**Proteins co-purifying with V5-tagged CT45 in human COV318 ovarian cancer cells**

COV318 ovarian cancer cells were made to express V5-tagged CT45, a cancer/testis antigen, and proteins bound to it were pulled down with anti-V5 antibody. The control was cells expressing the V5 tag alone. Protein phosphatase 4 (PP4) is a phosphatase complex that regulates the DNA damage response.

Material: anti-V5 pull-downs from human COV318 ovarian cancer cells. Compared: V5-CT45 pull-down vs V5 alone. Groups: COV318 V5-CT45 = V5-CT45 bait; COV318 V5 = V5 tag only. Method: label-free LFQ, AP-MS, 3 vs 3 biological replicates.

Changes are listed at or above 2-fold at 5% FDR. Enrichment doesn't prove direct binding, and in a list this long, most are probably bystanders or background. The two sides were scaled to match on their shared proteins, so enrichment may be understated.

Of 972 proteins tested, 145 were enriched.

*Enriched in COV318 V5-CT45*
gene name	accession	factor	consistent replicates
PPP4R3A	Q6IN85	13000×	3/3
PPM1G	O15355	270×	3/3
CT45A5	Q6NSH3	170×	3/3
KANK1	Q14678	120×	3/3
ATP2A2	P16615	93×	3/3
SUPT5H	O00267	63×	3/3
PPP4R2	Q9NY27	40×	3/3
GPATCH8	Q9UKJ3	38×	3/3
PRMT5	O14744	36×	3/3
DDB1	Q16531	19×	3/3
HCFC1	A6NEM2	12×	3/3
CCDC6	Q16204	11×	3/3
CSNK2A1/CSNK2A3	P68400	9.8×	3/3
CENPF	P49454	6.6×	3/3
UBR4	Q5T4S7	6.5×	3/3
DKC1	O60832	6.5×	3/3
MYO6	Q9UM54	5.8×	3/3
PSMD2	Q13200	5.6×	3/3
MOGS	Q13724	5.4×	3/3
PRKDC	P78527	5.3×	3/3
AHCYL1/AHCYL2	O43865	5.3×	3/3
PSMC2	P35998	4.9×	3/3
AP3D1	O14617	4.6×	3/3
NAP1L1	P55209	4.6×	3/3
CHD4	Q14839	4.4×	3/3
PSMC1	P62191	4.3×	3/3
KPNB1	Q14974	4.2×	3/3
RPN2	P04844	4.1×	3/3
RBBP7	Q16576	4.1×	3/3
PPP2R2A	P63151	3.9×	3/3
EPPK1	P58107	3.9×	3/3
NEXN	Q0ZGT2	3.3×	3/3
NAT10	Q9H0A0	3.3×	3/3
RPN1	P04843	3.2×	3/3
PSMC4	P43686	3.2×	3/3
LRPPRC	P42704	3.1×	3/3
LIMCH1	Q9UPQ0	3.1×	3/3
HADHA	P40939	3×	3/3
ABLIM1	O14639	2.9×	3/3
DYNLL1	P63167	2.8×	3/3
CKAP4	Q07065	2.8×	3/3
MAP7D1	Q3KQU3	2.7×	3/3
PPP2R1A	P30153	2.6×	3/3
ITPRID2	P28290	2.6×	3/3
VDAC2	P45880	2.6×	3/3
MRPS22	P82650	2.5×	3/3
ATP1A1	P05023	2.5×	3/3
SQSTM1	Q13501	2.5×	3/3
PSMD1	Q99460	2.5×	3/3
DHX57	Q6P158	2.5×	3/3
VAPB	O95292	2.4×	3/3
ACIN1	Q9UKV3	2.4×	3/3
TMOD3	Q9NYL9	2.3×	3/3
DDOST	P39656	2.3×	3/3
PPAN	Q9NQ55	2.3×	3/3
KPNA2	P52292	2.3×	3/3
MRPS26	Q9BYN8	2.2×	3/3
RNH1	P13489	2.2×	3/3
KIF5B	P33176	2.2×	3/3
DBN1	Q16643	2.2×	3/3
FTSJ3	Q8IY81	2.1×	3/3
SLC25A13	Q9UJS0	2.1×	3/3
BCLAF1	Q9NYF8	2.1×	3/3
HSPH1	Q92598	2.1×	3/3
HTATSF1	O43719	2.1×	3/3
EPHA2	P29317	2.1×	3/3
LYAR	Q9NX58	2×	3/3
PLEC	Q15149	2×	3/3
HSPA2	P54652	2×	3/3

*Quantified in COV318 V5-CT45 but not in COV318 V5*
gene	protein id	replicates detected
PPP4R3B	Q5MIZ7	3/3
ARIH1	Q9Y4X5	3/3
ANKHD1	Q8IWZ3	3/3
ANKRD17	O75179	3/3
NRDC	O43847	3/3
EIF2AK3	Q9NZJ5	3/3
SIRT1	Q96EB6	3/3
COPS2	P61201	3/3
PRKAR1A	P10644	3/3
CLNS1A	P54105	3/3
SUPT4H1	P63272	3/3
KANK2	Q63ZY3	3/3
TP53BP1	Q12888	3/3
ZNF253/ZNF721/ZNF91/…	O75346	3/3
COPS4	Q9BT78	3/3
MAGEA10	P43363	3/3
AKAP11	Q9UKA4	3/3
PJA2	O43164	3/3
ASH2L	Q9UBL3	3/3
PPP6C	O00743	3/3
CSNK2A2	P19784	3/3
PPFIBP1	Q86W92	3/3
GPS1	Q13098	3/3
PEAK1	Q9H792	3/3
COIL	P38432	3/3
COPS5	Q92905	3/3
IFT74	Q96LB3	3/3
USP5	P45974	3/3
BOD1L1	Q8NFC6	3/3
UBR5	O95071	3/3
PES1	O00541	3/3
AP3B1	O00203	3/3
NPM3	O75607	3/3
DPY30	Q9C005	3/3
EIF2B3	Q9NR50	3/3
UTP25	Q68CQ4	3/3
BLMH	Q13867	3/3
KEAP1	Q14145	3/3
GYS1	P13807	3/3
TNRC18	O15417	3/3
DICER1	Q9UPY3	3/3
ANKRD28	O15084	3/3
NAP1L4	Q99733	3/3
NHSL3	Q9P206	3/3
MLLT1	Q03111	3/3
COPS8	Q99627	3/3
ARK2N	Q96B23	3/3
COPS6	Q7L5N1	3/3
NAF1	Q96HR8	3/3
PEX6	Q13608	3/3
KPNA3	O00505	3/3
COPS7B	Q9H9Q2	3/3
ZSWIM8	A7E2V4	3/3
AFF4	Q9UHB7	3/3
SMAP	O00193	3/3
HERC2	O95714	3/3
GEMIN4	P57678	3/3
PLK1	P53350	3/3
ZMYM3	Q14202	3/3
GJA1	P17302	3/3
CENPB	P07199	3/3
COPS3	Q9UNS2	3/3
DHPS	P49366	3/3
WDR26	Q9H7D7	3/3
DCAF1	Q9Y4B6	3/3
USP34	Q70CQ2	3/3
RANBP1	P43487	3/3
SIN3A	Q96ST3	3/3
ANKRD52	Q8NB46	3/3
DOCK4	Q8N1I0	3/3
GNAI1	P63096	3/3
BRMS1L	Q5PSV4	3/3
IFT70A	Q86WT1	3/3
EIF2B5	Q13144	3/3
SPAG9	O60271	3/3
TUBB3	Q13509	3/3

The PP4 regulatory subunits PPP4R3A, PPP4R2 and PPP4R3B are strongly enriched with the CT45 bait, together with PPM1G. Other co-purifying proteins include DDB1, the methylosome components PRMT5 and CLNS1A, and the transcription elongation factors SPT5 and SPT4.